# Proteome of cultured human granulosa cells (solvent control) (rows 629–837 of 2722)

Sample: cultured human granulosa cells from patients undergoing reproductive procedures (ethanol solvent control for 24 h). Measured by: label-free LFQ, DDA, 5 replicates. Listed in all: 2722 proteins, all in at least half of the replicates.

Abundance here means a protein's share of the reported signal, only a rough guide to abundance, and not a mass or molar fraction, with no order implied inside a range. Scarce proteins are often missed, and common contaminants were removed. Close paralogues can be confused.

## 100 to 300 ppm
Gene	Accession	Name
ACAA1	P09110	3-ketoacyl-CoA thiolase, peroxisomal
ACO1	P21399	Cytoplasmic aconitate hydratase
ACSL1	P33121	Long-chain-fatty-acid--CoA ligase 1
ACSS1	Q9NUB1	Acetyl-coenzyme A synthetase 2-like, mitochondrial
ACTR1A	P61163	Alpha-centractin
ADAR	P55265	Double-stranded RNA-specific adenosine deaminase
ADH5	P11766	Alcohol dehydrogenase class-3
AIMP1	Q12904	Aminoacyl tRNA synthase complex-interacting multifunctional protein 1
ALDH7A1	P49419	Alpha-aminoadipic semialdehyde dehydrogenase
ANP32A	P39687	Acidic leucine-rich nuclear phosphoprotein 32 family member A
APEX1	P27695	DNA repair nuclease/redox regulator APEX1
APRT	P07741	Adenine phosphoribosyltransferase
ARL6IP1	Q15041	ADP-ribosylation factor-like protein 6-interacting protein 1
ARPC4	P59998	Actin-related protein 2/3 complex subunit 4
ATAD3A	Q9NVI7	ATPase family AAA domain-containing protein 3A
ATL3	Q6DD88	Atlastin-3
ATP1B3	P54709	Sodium/potassium-transporting ATPase subunit beta-3
ATP5MG	O75964	ATP synthase F(0) complex subunit g, mitochondrial
ATP5PF	P18859	ATP synthase peripheral stalk subunit F6, mitochondrial
ATP6V1B2	P21281	V-type proton ATPase subunit B, brain isoform
BAG2	O95816	BAG family molecular chaperone regulator 2
BCLAF1	Q9NYF8	Bcl-2-associated transcription factor 1
CAPNS1	P04632	Calpain small subunit 1
CAPRIN1	Q14444	Caprin-1
CBX3	Q13185	Chromobox protein homolog 3
CCDC47	Q96A33	PAT complex subunit CCDC47
CD99	P14209	CD99 antigen
CDC42	P60953	Cell division control protein 42 homolog
CKB	P12277	Creatine kinase B-type
CLIC4	Q9Y696	Chloride intracellular channel protein 4
CLTA	P09496	Clathrin light chain A
COLGALT1	Q8NBJ5	Procollagen galactosyltransferase 1
COMT	P21964	Catechol O-methyltransferase
COPE	O14579	Coatomer subunit epsilon
COPS4	Q9BT78	COP9 signalosome complex subunit 4
CORO1B	Q9BR76	Coronin-1B
CPT2	P23786	Carnitine O-palmitoyltransferase 2, mitochondrial
CSDE1	O75534	Cold shock domain-containing protein E1
CTNND1	O60716	Catenin delta-1
CTSL	P07711	Procathepsin L
CTSZ	Q9UBR2	Cathepsin Z
CYP51A1	Q16850	Lanosterol 14-alpha demethylase
DBN1	Q16643	Drebrin
DBNL	Q9UJU6	Drebrin-like protein
DCTN1	Q14203	Dynactin subunit 1
DHX15	O43143	ATP-dependent RNA helicase DHX15
DLAT	P10515	Dihydrolipoyllysine-residue acetyltransferase component of pyruvate dehydrogenase complex, mitochondrial
DNAJB11	Q9UBS4	DnaJ homolog subfamily B member 11
DPP3	Q9NY33	Dipeptidyl peptidase 3
DPP4	P27487	Dipeptidyl peptidase 4
DSTN	P60981	Destrin
EBP	Q15125	3-beta-hydroxysteroid-Delta(8),Delta(7)-isomerase
EFHD2	Q96C19	EF-hand domain-containing protein D2
EIF3I	Q13347	Eukaryotic translation initiation factor 3 subunit I
EIF3L	Q9Y262	Eukaryotic translation initiation factor 3 subunit L
EIF4A3	P38919	Eukaryotic initiation factor 4A-III
ELAVL1	Q15717	ELAV-like protein 1
ELOB	Q15370	Elongin-B
EPB41L1	Q9H4G0	Band 4.1-like protein 1
ERAP1	Q9NZ08	Endoplasmic reticulum aminopeptidase 1
ERGIC1	Q969X5	Endoplasmic reticulum-Golgi intermediate compartment protein 1
ERLIN2	O94905	Erlin-2
ERO1A	Q96HE7	ERO1-like protein alpha
ESD	P10768	S-formylglutathione hydrolase
ETF1	P62495	Eukaryotic peptide chain release factor subunit 1
FABP3	P05413	Fatty acid-binding protein, heart
FAM120A	Q9NZB2	Constitutive coactivator of PPAR-gamma-like protein 1
FAM162A	Q96A26	Protein FAM162A
FARSB	Q9NSD9	Phenylalanine--tRNA ligase beta subunit
FKBP5	Q13451	Peptidyl-prolyl cis-trans isomerase FKBP5
FLOT1	O75955	Flotillin-1
G3BP1	Q13283	Ras GTPase-activating protein-binding protein 1
G3BP2	Q9UN86	Ras GTPase-activating protein-binding protein 2
GAA	P10253	Lysosomal alpha-glucosidase
GARS1	P41250	Glycine--tRNA ligase
GART	P22102	Trifunctional purine biosynthetic protein adenosine-3
GDI1	P31150	Rab GDP dissociation inhibitor alpha
GFPT1	Q06210	Glutamine--fructose-6-phosphate aminotransferase [isomerizing] 1
GM2A	P17900	Ganglioside GM2 activator
GNB1	P62873	Guanine nucleotide-binding protein G(I)/G(S)/G(T) subunit beta-1
GPX1	P07203	Glutathione peroxidase 1
GRAMD1B	Q3KR37	Protein Aster-B
GRN	P28799	Progranulin
GSN	P06396	Gelsolin
GSPT1	P15170	Eukaryotic peptide chain release factor GTP-binding subunit ERF3A
GSS	P48637	Glutathione synthetase
GSTO1	P78417	Glutathione S-transferase omega-1
H2BC21/H2BC3/H2BC17/…	Q16778	Histone H2B type 2-E
HADH	Q16836	Hydroxyacyl-coenzyme A dehydrogenase, mitochondrial
HDGF	P51858	Hepatoma-derived growth factor
HDHD3	Q9BSH5	Haloacid dehalogenase-like hydrolase domain-containing protein 3
HEXB	P07686	Beta-hexosaminidase subunit beta
HIBADH	P31937	3-hydroxyisobutyrate dehydrogenase, mitochondrial
HIBCH	Q6NVY1	3-hydroxyisobutyryl-CoA hydrolase, mitochondrial
HINT1	P49773	Adenosine 5'-monophosphoramidase HINT1
HLA-C	P10321	HLA class I histocompatibility antigen, C alpha chain
HNRNPA0	Q13151	Heterogeneous nuclear ribonucleoprotein A0
HNRNPUL1	Q9BUJ2	Heterogeneous nuclear ribonucleoprotein U-like protein 1
HTRA1	Q92743	Serine protease HTRA1
IARS2	Q9NSE4	Isoleucine--tRNA ligase, mitochondrial
INHA	P05111	Inhibin alpha chain
ITGA5	P08648	Integrin alpha-5
JUP	P14923	Junction plakoglobin
LAMP1	P11279	Lysosome-associated membrane glycoprotein 1
LAP3	P28838	Cytosol aminopeptidase
LCP1	P13796	Plastin-2
LGALS3BP	Q08380	Galectin-3-binding protein
LMAN2	Q12907	Vesicular integral-membrane protein VIP36
LRPAP1	P30533	Alpha-2-macroglobulin receptor-associated protein
MAPK1	P28482	Mitogen-activated protein kinase 1
MCCC2	Q9HCC0	Methylcrotonoyl-CoA carboxylase beta chain, mitochondrial
MGARP	Q8TDB4	Protein MGARP
MOGS	Q13724	Mannosyl-oligosaccharide glucosidase
MT-CO2	P00403	Cytochrome c oxidase subunit 2
MTDH	Q86UE4	Protein LYRIC
MTHFD1L	Q6UB35	Monofunctional C1-tetrahydrofolate synthase, mitochondrial
MYO1B	O43795	Unconventional myosin-Ib
MYOF	Q9NZM1	Myoferlin
NACA	E9PAV3	Nascent polypeptide-associated complex subunit alpha, muscle-specific form
NCLN	Q969V3	BOS complex subunit NCLN
NDUFAB1	O14561	Acyl carrier protein, mitochondrial
NSFL1C	Q9UNZ2	NSFL1 cofactor p47
NUCB2	P80303	Nucleobindin-2
NUP210	Q8TEM1	Nuclear pore membrane glycoprotein 210
OCIAD1	Q9NX40	OCIA domain-containing protein 1
OLA1	Q9NTK5	Obg-like ATPase 1
P3H2	Q8IVL5	Prolyl 3-hydroxylase 2
PACSIN2	Q9UNF0	Protein kinase C and casein kinase substrate in neurons protein 2
PAFAH1B1	P43034	Platelet-activating factor acetylhydrolase IB subunit beta
PALLD	Q8WX93	Palladin
PARP1	P09874	Poly [ADP-ribose] polymerase 1
PGM2	Q96G03	Phosphopentomutase
PMPCA	Q10713	Mitochondrial-processing peptidase subunit alpha
PMPCB	O75439	Mitochondrial-processing peptidase subunit beta
PPIF	P30405	Peptidyl-prolyl cis-trans isomerase F, mitochondrial
PPP2CA	P67775	Serine/threonine-protein phosphatase 2A catalytic subunit alpha isoform
PRKACA	P17612	cAMP-dependent protein kinase catalytic subunit alpha
PRKAR2A	P13861	cAMP-dependent protein kinase type II-alpha regulatory subunit
PRMT1	Q99873	Protein arginine N-methyltransferase 1
PRPF19	Q9UMS4	Pre-mRNA-processing factor 19
PSMB1	P20618	Proteasome subunit beta type-1
PSMB2	P49721	Proteasome subunit beta type-2
PSMB5	P28074	Proteasome subunit beta type-5
PSMD13	Q9UNM6	26S proteasome non-ATPase regulatory subunit 13
PSMD4	P55036	26S proteasome non-ATPase regulatory subunit 4
RAB10	P61026	Ras-related protein Rab-10
RAB18	Q9NP72	Ras-related protein Rab-18
RANBP1	P43487	Ran-specific GTPase-activating protein
RBBP4	Q09028	Histone-binding protein RBBP4
RDH11	Q8TC12	Retinol dehydrogenase 11
REEP6	Q96HR9	Receptor expression-enhancing protein 6
RPL18A	Q02543	Large ribosomal subunit protein eL20
RPL24	P83731	Large ribosomal subunit protein eL24
RPL28	P46779	Large ribosomal subunit protein eL28
RPL36	Q9Y3U8	Large ribosomal subunit protein eL36
RPL37A	P61513	Large ribosomal subunit protein eL43
RPL9	P32969	Large ribosomal subunit protein uL6
RPS15	P62841	Small ribosomal subunit protein uS19
RPS15A	P62244	Small ribosomal subunit protein uS8
RPS26/RPS26P11	P62854	Small ribosomal subunit protein eS26
RUVBL1	Q9Y265	RuvB-like 1
RUVBL2	Q9Y230	RuvB-like 2
SAMHD1	Q9Y3Z3	Deoxynucleoside triphosphate triphosphohydrolase SAMHD1
SARS1	P49591	Serine--tRNA ligase, cytoplasmic
SCARB2	Q14108	Lysosome membrane protein 2
SEC13	P55735	Protein SEC13 homolog
SEC61A1	P61619	Protein transport protein Sec61 subunit alpha isoform 1
SEPTIN7	Q16181	Septin-7
SERPINB1	P30740	Leukocyte elastase inhibitor
SERPINB6	P35237	Serpin B6
SF3A1	Q15459	Splicing factor 3A subunit 1
SF3B2	Q13435	Splicing factor 3B subunit 2
SF3B3	Q15393	Splicing factor 3B subunit 3
SFXN1	Q9H9B4	Sideroflexin-1
SLC16A1	P53985	Monocarboxylate transporter 1
SLIRP	Q9GZT3	SRA stem-loop-interacting RNA-binding protein, mitochondrial
SNRNP200	O75643	U5 small nuclear ribonucleoprotein 200 kDa helicase
SNRPD3	P62318	Small nuclear ribonucleoprotein Sm D3
SNU13	P55769	NHP2-like protein 1
SRP72	O76094	Signal recognition particle subunit SRP72
SRRM2	Q9UQ35	Serine/arginine repetitive matrix protein 2
SRSF3	P84103	Serine/arginine-rich splicing factor 3
SRSF7	Q16629	Serine/arginine-rich splicing factor 7
SSR4	P51571	Translocon-associated protein subunit delta
ST13/ST13P4/ST13P5	P50502	Hsc70-interacting protein
STOM	P27105	Stomatin
STOML2	Q9UJZ1	Stomatin-like protein 2, mitochondrial
SUB1	P53999	Activated RNA polymerase II transcriptional coactivator p15
SUCLA2	Q9P2R7	Succinate--CoA ligase [ADP-forming] subunit beta, mitochondrial
SYNPO	Q8N3V7	Synaptopodin
TFG	Q92734	Protein TFG
THRAP3	Q9Y2W1	Thyroid hormone receptor-associated protein 3
TMED7	Q9Y3B3	Transmembrane emp24 domain-containing protein 7
TMX1	Q9H3N1	Thioredoxin-related transmembrane protein 1
TNPO1	Q92973	Transportin-1
TST	Q16762	Thiosulfate sulfurtransferase
TTLL12	Q14166	Tubulin--tyrosine ligase-like protein 12
TUBA1A/TUBA3D/TUBA3C	Q71U36	Tubulin alpha-1A chain
TUBB6	Q9BUF5	Tubulin beta-6 chain
UBE2L3/UBE2L5	P68036	Ubiquitin-conjugating enzyme E2 L3
UCHL3	P15374	Ubiquitin carboxyl-terminal hydrolase isozyme L3
UPF1	Q92900	Regulator of nonsense transcripts 1
UQCRB	P14927	Cytochrome b-c1 complex subunit 7
UQCRFS1/UQCRFS1P1	P47985	Cytochrome b-c1 complex subunit Rieske, mitochondrial
USP14	P54578	Ubiquitin carboxyl-terminal hydrolase 14
VAPB	O95292	Vesicle-associated membrane protein-associated protein B/C
WARS1	P23381	Tryptophan--tRNA ligase, cytoplasmic
YWHAH	Q04917	14-3-3 protein eta
ZC3HAV1	Q7Z2W4	Zinc finger CCCH-type antiviral protein 1